# Rattus norvegicus Stk38 – Serine/threonine kinase 38 [G3V9Q4]

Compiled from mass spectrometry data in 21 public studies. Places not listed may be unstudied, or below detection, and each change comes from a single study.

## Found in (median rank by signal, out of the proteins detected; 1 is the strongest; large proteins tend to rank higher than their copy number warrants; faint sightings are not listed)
- INS-1E cells — no. 1900 of 10000 (1 study)
- cultured neuronal cells — no. 2000 of 6300 (1 study)
- thymus — no. 1700 of 3800 (1 study)
- NR8383 cells — no. 2100 of 6000 (1 study)
- lung — no. 2500 of 7600 (2 studies, 2000 to 3000)
- heart primordium — no. 2600 of 7200 (1 study)
- PC12 cells — no. 1900 of 3700 (2 studies, 1700 to 2200)
- Sertoli cells — no. 2100 of 4400 (1 study)
- liver — no. 2600 of 5900 (2 studies, 2300 to 2900)
- kidney — no. 3000 of 7300 (3 studies, 2100 to 3500)
- skeletal muscle — no. 2100 of 3400 (1 study)
- INS-1 cells — no. 2600 of 5000 (1 study)
- glomerulus — no. 3000 of 6200 (1 study)
- spinal cord — no. 3200 of 6900 (2 studies, 2400 to 4000)
- testis — no. 3300 of 5600 (1 study)
- primitive heart tube — no. 3700 of 7100 (1 study)
- spermatocytes — no. 3000 of 4300 (1 study)
- heart — no. 3900 of 6400 (3 studies, 3100 to 4300)
- neurointermediate lobe of pituitary — no. 4300 of 7400 (2 studies, 3900 to 4800)
- kidney tubules — no. 4000 of 5900 (1 study)

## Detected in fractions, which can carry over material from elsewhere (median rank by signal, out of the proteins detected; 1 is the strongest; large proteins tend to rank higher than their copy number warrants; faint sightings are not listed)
- INS-1E cells, cytoplasm — no. 1000 of 6800 (1 study)

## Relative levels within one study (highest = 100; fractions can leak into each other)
- lung 100, skeletal muscle 79, kidney 53, testis 49
- fractions of INS-1E cells: cytoplasm 100, whole 33, nucleus 2, membranes 1

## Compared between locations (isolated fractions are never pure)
- Rattus norvegicus INS-1E cells; cytoplasm vs total lysate: 2.1-fold higher (n=3)
- Rattus norvegicus INS-1E cells; membrane fraction vs total lysate: 32-fold lower (n=3)
- Rattus norvegicus INS-1E cells; nucleus vs total lysate: 13-fold lower (n=3)
- Rattus norvegicus; lung vs kidney: 1.8-fold higher (n=4)